# Tau tubulin kinase 2 (Ttbk2), Rattus norvegicus

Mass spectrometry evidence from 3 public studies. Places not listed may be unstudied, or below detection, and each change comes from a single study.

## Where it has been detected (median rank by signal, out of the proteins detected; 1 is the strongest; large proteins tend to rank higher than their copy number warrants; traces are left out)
- spinal cord  no. 3300 of 7100 (1 study)

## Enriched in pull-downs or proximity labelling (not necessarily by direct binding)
- streptavidin pull-downs of biotinylated proteins from cultured rat cortical neurons expressing BioID2 fusions | TTBK2 pull-down vs GFP control | quantified only in TTBK2 bait (n=3)

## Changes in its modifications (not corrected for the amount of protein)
- S750 and/or S755 phosphorylation (D3ZN60): differentiated rat L6 myotubes | DNP vs untreated | 1.7x higher (n=4)
- S750 and/or S755 phosphorylation (D3ZN60): differentiated rat L6 myotubes | aripiprazole vs untreated | 1.8x higher (n=4)